# ATRX, Transcriptional regulator ATRX in Bos taurus [A0A3Q1MMK1]

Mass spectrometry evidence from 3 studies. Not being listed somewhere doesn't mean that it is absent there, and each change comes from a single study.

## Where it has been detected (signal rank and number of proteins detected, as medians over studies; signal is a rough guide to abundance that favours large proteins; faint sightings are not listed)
* testis — #2300 of 4400 (1 study)
* granulosa cells — #2300 of 4100 (1 study)
* arcuate nucleus — #2500 of 4300 (1 study)